Membrane-fraction proteome of cultured mouse mesothelial cells without liver fluke exposure [1-264 of 3708]

Mesothelial cells line the peritoneal cavity and are among the first host cells that migrating juveniles of the liver fluke Fasciola hepatica contact after crossing the gut wall. Cultured mouse mesothelial cells were used in a single host cell type co-culture model and fractionated. This page covers the membrane fraction of unexposed control cultures.

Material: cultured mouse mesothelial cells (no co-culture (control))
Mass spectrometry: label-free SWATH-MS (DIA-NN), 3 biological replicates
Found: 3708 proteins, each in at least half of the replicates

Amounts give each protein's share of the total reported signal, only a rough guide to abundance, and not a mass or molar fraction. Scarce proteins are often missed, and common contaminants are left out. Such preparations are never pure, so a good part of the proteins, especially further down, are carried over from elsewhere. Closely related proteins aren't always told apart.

| Symbol | Accession | Protein name | Abundance (%) | Annotated in |
| --- | --- | --- | --- | --- |
| Actg1 | P63260 | Actin, cytoplasmic 2 | 4.3 | cytoplasm and cytoskeleton |
| Vim | P20152 | Vimentin | 3.8 | cytoplasm and cytoskeleton |
| Hspd1 | P63038 | 60 kDa heat shock protein, mitochondrial | 3.6 | mitochondrion |
| Hspe1 | Q64433 | 10 kDa heat shock protein, mitochondrial | 3.1 | mitochondrion |
| Hsp90b1 | P08113 | Endoplasmin | 3.1 | endoplasmic reticulum and sarcoplasmic reticulum lumen |
| Hspa5 | P20029 | Endoplasmic reticulum chaperone BiP | 1.5 | endoplasmic reticulum and melanosome |
| P4hb | P09103 | Protein disulfide-isomerase | 0.77 | endoplasmic reticulum and melanosome |
| Calr | P14211 | Calreticulin | 0.75 | endoplasmic reticulum and cytoplasm |
| Pdia3 | P27773 | Protein disulfide-isomerase A3 | 0.68 | endoplasmic reticulum and melanosome |
| Atp5f1b | P56480 | ATP synthase F(1) complex catalytic subunit beta, mitochondrial | 0.68 | mitochondrion |
| Hspa9 | P38647 | Stress-70 protein, mitochondrial | 0.58 | mitochondrion and nucleus |
| Hnrnpc | Q9Z204 | Heterogeneous nuclear ribonucleoproteins C1/C2 | 0.57 | nucleus |
| Slc25a3 | Q8VEM8 | Solute carrier family 25 member 3 | 0.55 | mitochondrion |
| Slc25a4/Slc25a5 | P48962 | ADP/ATP translocase 1 | 0.53 | mitochondrion and membrane |
| Shmt2 | Q9CZN7 | Serine hydroxymethyltransferase, mitochondrial | 0.5 | mitochondrion and cytoplasm |
| H2bc9/H2bc21/H2bc4/… | Q64478 | Histone H2B type 1-H | 0.5 | nucleus and chromosome |
| Idh3a | Q9D6R2 | Isocitrate dehydrogenase [NAD] subunit alpha, mitochondrial | 0.48 | mitochondrion |
| Rcn3 | Q8BH97 | Reticulocalbin-3 | 0.47 | endoplasmic reticulum |
| H4c1 | P62806 | Histone H4 | 0.46 | nucleus and chromosome |
| Slc25a5 | P51881 | ADP/ATP translocase 2 | 0.46 | mitochondrion and membrane |
| Dlst | Q9D2G2 | Dihydrolipoyllysine-residue succinyltransferase component of 2-oxoglutarate dehydrogenase complex, mitochondrial | 0.44 | mitochondrion and nucleus |
| Rab7a | P51150 | Ras-related protein Rab-7a | 0.42 | cytoplasmic vesicle and phagosome membrane |
| Hnrnpa2b1 | O88569 | Heterogeneous nuclear ribonucleoproteins A2/B1 | 0.4 | nucleus and nucleoplasm |
| Atp5f1a | Q03265 | ATP synthase F(1) complex subunit alpha, mitochondrial | 0.39 | mitochondrion and cell membrane |
| Rab35 | Q6PHN9 | Ras-related protein Rab-35 | 0.39 | cell membrane and membrane |
| Ncl | P09405 | Nucleolin | 0.39 | nucleus and nucleolus |
| Calu | O35887 | Calumenin | 0.38 | endoplasmic reticulum and Golgi |
| Prdx1 | P35700 | Peroxiredoxin-1 | 0.37 | cytoplasm |
| Hnrnpu | Q8VEK3 | Heterogeneous nuclear ribonucleoprotein U | 0.37 | nucleus and chromosome |
| Tubb5 | P99024 | Tubulin beta-5 chain | 0.36 | cytoplasm and cytoskeleton |
| Npm1 | Q61937 | Nucleophosmin | 0.35 | nucleus and nucleolus |
| Rpl22 | P67984 | Large ribosomal subunit protein eL22 | 0.34 | cytoplasm |
| Cs | Q9CZU6 | Citrate synthase, mitochondrial | 0.33 | mitochondrion |
| Lrrc59 | Q922Q8 | Leucine-rich repeat-containing protein 59 | 0.33 | microsome membrane and endoplasmic reticulum |
| Hspa8 | P63017 | Heat shock cognate 71 kDa protein | 0.33 | cytoplasm and melanosome |
| Rap1a/Rap1b | P62835 | Ras-related protein Rap-1A | 0.33 | cell membrane and cell junction |
| Ssbp1 | Q9CYR0 | Single-stranded DNA-binding protein, mitochondrial | 0.33 | mitochondrion |
| Ak2 | Q9WTP6 | Adenylate kinase 2, mitochondrial | 0.32 | mitochondrion |
| Trap1 | Q9CQN1 | Heat shock protein 75 kDa, mitochondrial | 0.31 | mitochondrion |
| Aldh2 | P47738 | Aldehyde dehydrogenase, mitochondrial | 0.31 | mitochondrion |
| Ppib | P24369 | Peptidyl-prolyl cis-trans isomerase B | 0.3 | endoplasmic reticulum and melanosome |
| Rab11b/Rab11a | P46638 | Ras-related protein Rab-11B | 0.29 | recycling endosome membrane and cytoplasmic vesicle |
| Cyb5a | P56395 | Cytochrome b5 | 0.29 | endoplasmic reticulum and microsome membrane |
| Prdx5 | P99029 | Peroxiredoxin-5, mitochondrial | 0.27 | mitochondrion and cytoplasm |
| Rpl13a | P19253 | Large ribosomal subunit protein uL13 | 0.27 | cytoplasm |
| Ssr1 | Q9CY50 | Translocon-associated protein subunit alpha | 0.27 | endoplasmic reticulum |
| Got2 | P05202 | Aspartate aminotransferase, mitochondrial | 0.27 | mitochondrion and cell membrane |
| H3-5/H3c1/H3c2/… | P02301 | Histone H3.3C | 0.26 | nucleus and chromosome |
| Ahnak | E9Q616 | AHNAK nucleoprotein | 0.26 |  |
| Plec | Q9QXS1 | Plectin | 0.26 | cytoplasm and cytoskeleton |
| Rpl27 | P61358 | Large ribosomal subunit protein eL27 | 0.25 | cytoplasm and cytosol |
| Hadhb | Q99JY0 | Trifunctional enzyme subunit beta, mitochondrial | 0.25 | mitochondrion and endoplasmic reticulum |
| Ckap4 | Q8BMK4 | Cytoskeleton-associated protein 4 | 0.25 | endoplasmic reticulum and cell membrane |
| Aco2 | Q99KI0 | Aconitate hydratase, mitochondrial | 0.25 | mitochondrion |
| Pdia6 | Q922R8 | Protein disulfide-isomerase A6 | 0.24 | endoplasmic reticulum and cell membrane |
| Rpl18 | P35980 | Large ribosomal subunit protein eL18 | 0.24 | cytoplasm and cytosol |
| Gapdh | P16858 | Glyceraldehyde-3-phosphate dehydrogenase | 0.23 | cytoplasm and cytosol |
| Hsp90ab1 | P11499 | Heat shock protein HSP 90-beta | 0.23 | cytoplasm and melanosome |
| Tuba3a/Tuba4a | P05214 | Tubulin alpha-3 chain | 0.23 | cytoplasm and cytoskeleton |
| Mdh2 | P08249 | Malate dehydrogenase, mitochondrial | 0.23 | mitochondrion |
| transcript=maker-scaffold10x_13_pilon-snap-gene-2.125-mRNA-1 | maker-scaffold10x_13_pilon-snap-gene-2.1 |  | 0.23 |  |
| Rpl6 | P47911 | Large ribosomal subunit protein eL6 | 0.23 | cytoplasm and cytosol |
| Hyou1 | Q9JKR6 | Hypoxia up-regulated protein 1 | 0.23 | endoplasmic reticulum |
| transcript=maker-scaffold10x_201_pilon-snap-gene-0.2-mRNA-1 | maker-scaffold10x_201_pilon-snap-gene-0. |  | 0.22 |  |
| Srsf1 | Q6PDM2 | Serine/arginine-rich splicing factor 1 | 0.22 | cytoplasm and nucleus |
| Tuba1b | P05213 | Tubulin alpha-1B chain | 0.21 | cytoplasm and cytoskeleton |
| Txndc12 | Q9CQU0 | Thioredoxin domain-containing protein 12 | 0.21 | endoplasmic reticulum |
| Hnrnpk | P61979 | Heterogeneous nuclear ribonucleoprotein K | 0.21 | cytoplasm and nucleus |
| Srsf3 | P84104 | Serine/arginine-rich splicing factor 3 | 0.21 | nucleus and cytoplasm |
| Hnrnpa3 | Q8BG05 | Heterogeneous nuclear ribonucleoprotein A3 | 0.21 | nucleus |
| Crot | Q9DC50 | Peroxisomal carnitine O-octanoyltransferase | 0.21 | peroxisome |
| Ppia | P17742 | Peptidyl-prolyl cis-trans isomerase A | 0.2 | cytoplasm and secreted |
| Scp2 | P32020 | Sterol carrier protein 2 | 0.2 | cytoplasm and peroxisome |
| Rps25 | P62852 | Small ribosomal subunit protein eS25 | 0.2 | cytoplasm |
| Hadha | Q8BMS1 | Trifunctional enzyme subunit alpha, mitochondrial | 0.2 | mitochondrion |
| Rpl10a | P53026 | Large ribosomal subunit protein uL1 | 0.2 | cytoplasm |
| Cltc | Q68FD5 | Clathrin heavy chain 1 | 0.2 | cytoplasmic vesicle membrane and membrane |
| Ephx1 | Q9D379 | Epoxide hydrolase 1 | 0.19 | microsome membrane and endoplasmic reticulum |
| Eef2 | P58252 | Elongation factor 2 | 0.19 | cytoplasm and nucleus |
| Rpl35a | O55142 | Large ribosomal subunit protein eL33 | 0.19 | cytoplasm |
| Hnrnpa1 | P49312 | Heterogeneous nuclear ribonucleoprotein A1 | 0.19 | nucleus and cytoplasm |
| Rps13 | P62301 | Small ribosomal subunit protein uS15 | 0.19 | cytoplasm and nucleus |
| Tufm | Q8BFR5 | Elongation factor Tu, mitochondrial | 0.19 | mitochondrion |
| Rps9 | Q6ZWN5 | Small ribosomal subunit protein uS4 | 0.19 | cytoplasm and nucleus |
| Phb1 | P67778 | Prohibitin 1 | 0.19 | mitochondrion and nucleus |
| Abcb1a | P21447 | ATP-dependent translocase ABCB1 | 0.19 | cell membrane and apical cell membrane |
| Cyb5b | Q9CQX2 | Cytochrome b5 type B | 0.19 | mitochondrion |
| Rpl26 | P61255 | Large ribosomal subunit protein uL24 | 0.19 | cytoplasm |
| Vat1 | Q62465 | Synaptic vesicle membrane protein VAT-1 homolog | 0.18 | cytoplasm and mitochondrion |
| Rpl8 | P62918 | Large ribosomal subunit protein uL2 | 0.18 | cytoplasm |
| Rps18 | P62270 | Small ribosomal subunit protein uS13 | 0.18 | cytoplasm |
| Rpl7a | P12970 | Large ribosomal subunit protein eL8 | 0.18 | cytoplasm |
| Acat1 | Q8QZT1 | Acetyl-CoA acetyltransferase, mitochondrial | 0.18 | mitochondrion |
| Rpn1 | Q91YQ5 | Dolichyl-diphosphooligosaccharide--protein glycosyltransferase subunit 1 | 0.18 | endoplasmic reticulum |
| Abcb1b/Abcb1a | P06795 | ATP-dependent translocase ABCB1 | 0.17 | cell membrane and apical cell membrane |
| transcript=maker-scaffold10x_62_pilon-snap-gene-0.31-mRNA-1 | maker-scaffold10x_62_pilon-snap-gene-0.3 |  | 0.17 |  |
| Rps27a | P62983 | Ubiquitin-ribosomal protein eS31 fusion protein | 0.17 | cytoplasm and nucleus |
| Rpl4 | Q9D8E6 | Large ribosomal subunit protein uL4 | 0.17 | cytoplasm |
| Ddost | O54734 | Dolichyl-diphosphooligosaccharide--protein glycosyltransferase 48 kDa subunit | 0.17 | endoplasmic reticulum |
| Canx | P35564 | Calnexin | 0.16 | endoplasmic reticulum and mitochondrion |
| Rab1b | Q9D1G1 | Ras-related protein Rab-1B | 0.16 | cytoplasm and membrane |
| Hnrnpab | Q99020 | Heterogeneous nuclear ribonucleoprotein A/B | 0.16 | nucleus and cytoplasm |
| H1-2 | P15864 | Histone H1.2 | 0.16 | nucleus and chromosome |
| Pdk3 | Q922H2 | [Pyruvate dehydrogenase (acetyl-transferring)] kinase isozyme 3, mitochondrial | 0.16 | mitochondrion |
| Atp1a1 | Q8VDN2 | Sodium/potassium-transporting ATPase subunit alpha-1 | 0.16 | cell membrane and basolateral cell membrane |
| Phb2 | O35129 | Prohibitin-2 | 0.15 | mitochondrion and cytoplasm |
| Cox4i1 | P19783 | Cytochrome c oxidase subunit 4 isoform 1, mitochondrial | 0.15 | mitochondrion |
| Rps4x | P62702 | Small ribosomal subunit protein eS4 | 0.15 | cytoplasm and nucleus |
| Lrpprc | Q6PB66 | Leucine-rich PPR motif-containing protein, mitochondrial | 0.15 | mitochondrion and nucleus |
| Hm13 | Q9D8V0 | Signal peptide peptidase | 0.15 | endoplasmic reticulum and membrane |
| Ddx39a/Ddx39b | Q8VDW0 | ATP-dependent RNA helicase DDX39A | 0.15 | nucleus and cytoplasm |
| Rpl13 | P47963 | Large ribosomal subunit protein eL13 | 0.15 | cytoplasm |
| Lman2 | Q9DBH5 | Vesicular integral-membrane protein VIP36 | 0.15 | Golgi |
| Txndc5 | Q91W90 | Thioredoxin domain-containing protein 5 | 0.14 | endoplasmic reticulum |
| Rbbp4/Rbbp7 | Q60972 | Histone-binding protein RBBP4 | 0.14 | nucleus and chromosome |
| Snrpb/Snrpn | P27048 | Small nuclear ribonucleoprotein-associated protein B | 0.14 | cytoplasm and cytosol |
| Rps3a | P97351 | Small ribosomal subunit protein eS1 | 0.14 | cytoplasm and nucleus |
| Vnn1 | Q9Z0K8 | Pantetheinase | 0.14 | cell membrane |
| Hnrnpm | Q9D0E1 | Heterogeneous nuclear ribonucleoprotein M | 0.14 | nucleus |
| Rab5c | P35278 | Ras-related protein Rab-5C | 0.14 | cell membrane and early endosome membrane |
| Prdx4 | O08807 | Peroxiredoxin-4 | 0.14 | cytoplasm and endoplasmic reticulum |
| Rpl7 | P14148 | Large ribosomal subunit protein uL30 | 0.14 | cytoplasm |
| Rab6a | P35279 | Ras-related protein Rab-6A | 0.14 | Golgi and cytoplasmic vesicle |
| Alyref | O08583 | THO complex subunit 4 | 0.13 | nucleus and cytoplasm |
| Rab10 | P61027 | Ras-related protein Rab-10 | 0.13 | cytoplasmic vesicle membrane and Golgi |
| Prdx3 | P20108 | Thioredoxin-dependent peroxide reductase, mitochondrial | 0.13 | mitochondrion and cytoplasm |
| Eef1a1 | P10126 | Elongation factor 1-alpha 1 | 0.13 | cytoplasm and nucleus |
| Prkcsh | O08795 | Glucosidase 2 subunit beta | 0.13 | endoplasmic reticulum |
| Vdac2 | Q60930 | Non-selective voltage-gated ion channel VDAC2 | 0.13 | mitochondrion and membrane |
| Rpl34 | Q9D1R9 | Large ribosomal subunit protein eL34 | 0.13 | cytoplasm and cytosol |
| Itgb1 | P09055 | Integrin beta-1 | 0.13 | cell membrane and cell projection |
| Snrpe | P62305 | Small nuclear ribonucleoprotein E | 0.13 | cytoplasm and cytosol |
| Srsf7 | Q8BL97 | Serine/arginine-rich splicing factor 7 | 0.13 | nucleus and cytoplasm |
| Serpinh1 | P19324 | Serpin H1 | 0.13 | endoplasmic reticulum |
| Sdha | Q8K2B3 | Succinate dehydrogenase [ubiquinone] flavoprotein subunit, mitochondrial | 0.13 | mitochondrion |
| Pgrmc1 | O55022 | Membrane-associated progesterone receptor component 1 | 0.13 | microsome membrane and endoplasmic reticulum |
| Adgb | G3UZ78 | Androglobin | 0.13 | cell projection and cilium |
| Fkbp11 | Q9D1M7 | Peptidyl-prolyl cis-trans isomerase FKBP11 | 0.13 | membrane |
| Atp5f1e | P56382 | ATP synthase F(1) complex subunit epsilon, mitochondrial | 0.13 | mitochondrion |
| Lamp1 | P11438 | Lysosome-associated membrane glycoprotein 1 | 0.13 | lysosome and endosome membrane |
| Ganab | Q8BHN3 | Neutral alpha-glucosidase AB | 0.13 | endoplasmic reticulum and Golgi |
| Fbl | P35550 | rRNA 2'-O-methyltransferase fibrillarin | 0.13 | nucleus and nucleolus |
| Acadl | P51174 | Long-chain specific acyl-CoA dehydrogenase, mitochondrial | 0.12 | mitochondrion |
| Snrpd3 | P62320 | Small nuclear ribonucleoprotein Sm D3 | 0.12 | cytoplasm and cytosol |
| Rexo2 | Q9D8S4 | Oligoribonuclease, mitochondrial | 0.12 | mitochondrion and cytoplasm |
| Rps15a | P62245 | Small ribosomal subunit protein uS8 | 0.12 | cytoplasm and nucleus |
| Mrpl12 | Q9DB15 | Large ribosomal subunit protein bL12m | 0.12 | mitochondrion |
| Rpl19 | P84099 | Large ribosomal subunit protein eL19 | 0.12 | cytoplasm |
| Gfm1 | Q8K0D5 | Elongation factor G, mitochondrial | 0.12 | mitochondrion |
| Gpd2 | Q64521 | Glycerol-3-phosphate dehydrogenase, mitochondrial | 0.12 | mitochondrion |
| Lrpap1 | P55302 | Alpha-2-macroglobulin receptor-associated protein | 0.12 | rough endoplasmic reticulum lumen and endoplasmic reticulum |
| Rpl15 | Q9CZM2 | Large ribosomal subunit protein eL15 | 0.12 | cytoplasm |
| Rab14 | Q91V41 | Ras-related protein Rab-14 | 0.12 | recycling endosome and early endosome membrane |
| Grpel1 | Q99LP6 | GrpE protein homolog 1, mitochondrial | 0.12 | mitochondrion |
| Nme1 | P15532 | Nucleoside diphosphate kinase A | 0.12 | cytoplasm and nucleus |
| Glud1 | P26443 | Glutamate dehydrogenase 1, mitochondrial | 0.12 | mitochondrion and endoplasmic reticulum |
| Rab1a | P62821 | Ras-related protein Rab-1A | 0.12 | Golgi and endoplasmic reticulum |
| Uqcrc1 | Q9CZ13 | Cytochrome b-c1 complex subunit 1, mitochondrial | 0.12 | mitochondrion |
| transcript=maker-scaffold10x_1459_pilon-snap-gene-0.36-mRNA-1 | maker-scaffold10x_1459_pilon-snap-gene-0 |  | 0.12 |  |
| Mtco2 | P00405 | Cytochrome c oxidase subunit 2 | 0.12 | mitochondrion |
| Rpl35 | Q6ZWV7 | Large ribosomal subunit protein uL29 | 0.11 | cytoplasm |
| Rps26 | P62855 | Small ribosomal subunit protein eS26 | 0.11 | cytoplasm and cytosol |
| Nsf | P46460 | Vesicle-fusing ATPase | 0.11 | cytoplasm |
| Sod2 | P09671 | Superoxide dismutase [Mn], mitochondrial | 0.11 | mitochondrion |
| Eef1g | Q9D8N0 | Elongation factor 1-gamma | 0.11 |  |
| Fkbp9 | Q9Z247 | Peptidyl-prolyl cis-trans isomerase FKBP9 | 0.11 | endoplasmic reticulum |
| Rpl3 | P27659 | Large ribosomal subunit protein uL3 | 0.11 | nucleus and nucleolus |
| Rpl5 | P47962 | Large ribosomal subunit protein uL18 | 0.11 | cytoplasm and nucleus |
| Idh3b | A0A668KL51 | Isocitrate dehydrogenase [NAD] subunit, mitochondrial | 0.11 |  |
| Rps6 | P62754 | Small ribosomal subunit protein eS6 | 0.11 | cytoplasm and nucleus |
| Hnrnpd | Q60668 | Heterogeneous nuclear ribonucleoprotein D0 | 0.11 | nucleus and cytoplasm |
| Ak3 | Q9WTP7 | GTP:AMP phosphotransferase AK3, mitochondrial | 0.11 | mitochondrion |
| Syncrip | Q7TMK9 | Heterogeneous nuclear ribonucleoprotein Q | 0.11 | nucleus and nucleoplasm |
| Pdia4 | P08003 | Protein disulfide-isomerase A4 | 0.1 | endoplasmic reticulum and melanosome |
| Ptbp2 | Q91Z31 | Polypyrimidine tract-binding protein 2 | 0.1 | nucleus |
| Pa2g4 | P50580 | Proliferation-associated protein 2G4 | 0.1 | cytoplasm and nucleus |
| Rpl14 | Q9CR57 | Large ribosomal subunit protein eL14 | 0.1 | cytoplasm |
| Rpl12 | P35979 | Large ribosomal subunit protein uL11 | 0.1 | cytoplasm |
| Fau | P62862 | Ubiquitin-like FUBI-ribosomal protein eS30 fusion protein | 0.1 | nucleus and cytoplasm |
| Kpnb1 | P70168 | Importin subunit beta-1 | 0.1 | cytoplasm and nucleus |
| transcript=maker-scaffold10x_520_pilon-snap-gene-0.12-mRNA-1 | maker-scaffold10x_520_pilon-snap-gene-0. |  | 0.1 |  |
| Srsf2 | Q62093 | Serine/arginine-rich splicing factor 2 | 0.1 | nucleus and nucleoplasm |
| Rps3 | P62908 | Small ribosomal subunit protein uS3 | 0.1 | cytoplasm and nucleus |
| Gng12 | Q9DAS9 | Guanine nucleotide-binding protein G(I)/G(S)/G(O) subunit gamma-12 | 0.1 | cell membrane |
| Ogdh | Q60597 | 2-oxoglutarate dehydrogenase complex component E1 | 0.1 | mitochondrion and nucleus |
| Snrnp70 | Q62376 | U1 small nuclear ribonucleoprotein 70 kDa | 0.1 | nucleus and nucleoplasm |
| Lman1 | Q9D0F3 | Protein ERGIC-53 | 0.1 | endoplasmic reticulum and Golgi |
| Cnpy2 | Q9QXT0 | Protein canopy homolog 2 | 0.1 | endoplasmic reticulum |
| Rpl23a | P62751 | Large ribosomal subunit protein uL23 | 0.1 | cytoplasm and nucleus |
| Atp2a2 | O55143 | Sarcoplasmic/endoplasmic reticulum calcium ATPase 2 | 0.1 | endoplasmic reticulum and sarcoplasmic reticulum membrane |
| Lap3 | Q9CPY7 | Cytosol aminopeptidase | 0.1 | cytoplasm |
| Oxct1 | Q9D0K2 | Succinyl-CoA:3-ketoacid coenzyme A transferase 1, mitochondrial | 0.099 | mitochondrion |
| Fus | P56959 | RNA-binding protein FUS | 0.099 | nucleus |
| Cttn | Q60598 | Src substrate cortactin | 0.098 | cytoplasm and cytoskeleton |
| Ctsz | Q9WUU7 | Cathepsin Z | 0.098 | lysosome |
| Anxa2 | P07356 | Annexin A2 | 0.098 | secreted and extracellular space |
| Pgrmc2 | Q80UU9 | Membrane-associated progesterone receptor component 2 | 0.096 | membrane and nucleus |
| Pck2 | Q8BH04 | Phosphoenolpyruvate carboxykinase [GTP], mitochondrial | 0.096 | mitochondrion |
| transcript=maker-scaffold10x_318_pilon-snap-gene-0.95-mRNA-1 | maker-scaffold10x_318_pilon-snap-gene-0. |  | 0.095 |  |
| Ran | P62827 | GTP-binding nuclear protein Ran | 0.093 | nucleus and cytoplasm |
| Rps2 | P25444 | Small ribosomal subunit protein uS5 | 0.093 | cytoplasm and nucleus |
| Rps8 | P62242 | Small ribosomal subunit protein eS8 | 0.093 | cytoplasm and membrane |
| Rps11 | P62281 | Small ribosomal subunit protein uS17 | 0.092 | cytoplasm and nucleus |
| Stt3a | P46978 | Dolichyl-diphosphooligosaccharide--protein glycosyltransferase subunit STT3A | 0.092 | endoplasmic reticulum |
| Rtn3 | Q9ES97 | Reticulon-3 | 0.092 | endoplasmic reticulum and Golgi |
| Rpsa | P14206 | Small ribosomal subunit protein uS2 | 0.092 | cell membrane and cytoplasm |
| Hsd17b10 | O08756 | 3-hydroxyacyl-CoA dehydrogenase type-2 | 0.092 | mitochondrion |
| Rnps1 | Q99M28 | RNA-binding protein with serine-rich domain 1 | 0.091 | nucleus and cytoplasm |
| Atp5f1c | Q91VR2 | ATP synthase F(1) complex subunit gamma, mitochondrial | 0.091 | mitochondrion |
| Dlat | Q8BMF4 | Dihydrolipoyllysine-residue acetyltransferase component of pyruvate dehydrogenase complex, mitochondrial | 0.09 | mitochondrion |
| Rac1 | P63001 | Ras-related C3 botulinum toxin substrate 1 | 0.09 | cell membrane and melanosome |
| Sdhb | Q9CQA3 | Succinate dehydrogenase [ubiquinone] iron-sulfur subunit, mitochondrial | 0.089 | mitochondrion |
| transcript=maker-scaffold10x_2706_pilon-snap-gene-0.15-mRNA-1 | maker-scaffold10x_2706_pilon-snap-gene-0 |  | 0.089 |  |
| Fh | P97807 | Fumarate hydratase, mitochondrial | 0.089 | mitochondrion and cytoplasm |
| Rps16 | P14131 | Small ribosomal subunit protein uS9 | 0.089 | cytoplasm and nucleus |
| Rps28 | P62858 | Small ribosomal subunit protein eS28 | 0.088 | cytoplasm and cytosol |
| Slc25a40 | Q8BGP6 | Mitochondrial glutathione transporter SLC25A40 | 0.088 | mitochondrion |
| Rbmx | Q9WV02 | RNA-binding motif protein, X chromosome | 0.088 | nucleus |
| Sucla2 | Q9Z2I9 | Succinate--CoA ligase [ADP-forming] subunit beta, mitochondrial | 0.088 | mitochondrion |
| Mybbp1a | Q7TPV4 | Myb-binding protein 1A | 0.088 | nucleus and nucleolus |
| Aifm1 | Q9Z0X1 | Apoptosis-inducing factor 1, mitochondrial | 0.087 | mitochondrion and cytoplasm |
| Cav1 | P49817 | Caveolin-1 | 0.087 | Golgi and cell membrane |
| Ddx5 | Q61656 | Probable ATP-dependent RNA helicase DDX5 | 0.087 | nucleus and nucleolus |
| Tst | P52196 | Thiosulfate sulfurtransferase | 0.086 | mitochondrion |
| Rps14 | P62264 | Small ribosomal subunit protein uS11 | 0.085 | cytoplasm and nucleus |
| Acaa2 | Q8BWT1 | 3-ketoacyl-CoA thiolase, mitochondrial | 0.084 | mitochondrion |
| Eef1b | O70251 | Elongation factor 1-beta | 0.083 |  |
| Cpt2 | P52825 | Carnitine O-palmitoyltransferase 2, mitochondrial | 0.083 | mitochondrion |
| Snd1 | Q78PY7 | Staphylococcal nuclease domain-containing protein 1 | 0.083 | cytoplasm and nucleus |
| Rplp0 | P14869 | Large ribosomal subunit protein uL10 | 0.083 | nucleus and cytoplasm |
| Pabpc1 | P29341 | Polyadenylate-binding protein 1 | 0.082 | cytoplasm and stress granule |
| Vdac1 | Q60932 | Non-selective voltage-gated ion channel VDAC1 | 0.082 | mitochondrion and cell membrane |
| Rpl11 | Q9CXW4 | Large ribosomal subunit protein uL5 | 0.081 | nucleus and nucleolus |
| Ap2s1 | P62743 | AP-2 complex subunit sigma | 0.081 | cell membrane and membrane |
| Cat | P24270 | Catalase | 0.08 | peroxisome |
| Aldoa | P05064 | Fructose-bisphosphate aldolase A | 0.078 | cytoplasm and myofibril |
| Sfxn1 | Q99JR1 | Sideroflexin-1 | 0.078 | mitochondrion |
| Gnai2 | P08752 | Guanine nucleotide-binding protein G(i) subunit alpha-2 | 0.078 | cytoplasm and cytoskeleton |
| Elavl1 | P70372 | ELAV-like protein 1 | 0.078 | cytoplasm and nucleus |
| Rpl21 | O09167 | Large ribosomal subunit protein eL21 | 0.078 | cytoplasm and cytosol |
| Tomm22 | Q9CPQ3 | Mitochondrial import receptor subunit TOM22 homolog | 0.077 | mitochondrion |
| Eif4a2/Eif4a1 | P10630 | Eukaryotic initiation factor 4A-II | 0.077 |  |
| Eif4a3 | Q91VC3 | Eukaryotic initiation factor 4A-III | 0.077 | nucleus and cytoplasm |
| Pmpcb | Q9CXT8 | Mitochondrial-processing peptidase subunit beta | 0.077 | mitochondrion |
| Rpl31 | P62900 | Large ribosomal subunit protein eL31 | 0.076 | cytoplasm |
| Hspa1l | P16627 | Heat shock 70 kDa protein 1-like | 0.076 |  |
| Atp5pb | Q9CQQ7 | ATP synthase peripheral stalk subunit b, mitochondrial | 0.075 | mitochondrion |
| Clpp | O88696 | ATP-dependent Clp protease proteolytic subunit, mitochondrial | 0.075 | mitochondrion |
| Ap2m1 | P84091 | AP-2 complex subunit mu | 0.074 | cell membrane and membrane |
| Naxe | Q8K4Z3 | NAD(P)H-hydrate epimerase | 0.074 | mitochondrion and secreted |
| Tmem43 | Q9DBS1 | Transmembrane protein 43 | 0.074 | endoplasmic reticulum and nucleus |
| Snrpd2 | P62317 | Small nuclear ribonucleoprotein Sm D2 | 0.074 | cytoplasm and cytosol |
| Actn1 | Q7TPR4 | Alpha-actinin-1 | 0.073 | cytoplasm and cytoskeleton |
| Yes1 | Q04736 | Tyrosine-protein kinase Yes | 0.073 | cell membrane and cytoplasm |
| Kars1 | Q99MN1 | Lysine--tRNA ligase | 0.072 | cytoplasm and cytosol |
| Ddx21 | Q9JIK5 | Nucleolar RNA helicase 2 | 0.072 | nucleus and nucleolus |
| Rpn2 | Q9DBG6 | Dolichyl-diphosphooligosaccharide--protein glycosyltransferase subunit 2 | 0.072 | endoplasmic reticulum |
| Trmt10c | Q3UFY8 | tRNA methyltransferase 10 homolog C | 0.072 | mitochondrion |
| Acot2 | Q9QYR9 | Acyl-coenzyme A thioesterase 2, mitochondrial | 0.071 | mitochondrion |
| Mgst1 | Q91VS7 | Microsomal glutathione S-transferase 1 | 0.071 | endoplasmic reticulum and mitochondrion |
| Mthfd1l | Q3V3R1 | Monofunctional C1-tetrahydrofolate synthase, mitochondrial | 0.071 | mitochondrion |
| Plp2 | Q9R1Q7 | Proteolipid protein 2 | 0.071 | membrane |
| Rpl27a | P14115 | Large ribosomal subunit protein uL15 | 0.071 | cytoplasm |
| Ifitm3 | Q9CQW9 | Interferon-induced transmembrane protein 3 | 0.071 | cell membrane and late endosome membrane |

Mitochondrial chaperonins (Hspd1, Hspe1) and ER chaperones (Hsp90b1, Hspa5, P4hb, Calr) sit near the top with actin and vimentin, marking a crude organelle-rich membrane preparation. Mitochondrial carriers (Slc25a3, Slc25a4/5) and the ER calcium-binding protein reticulocalbin-3 are prominent. Histones and hnRNPs show some nuclear carry-over.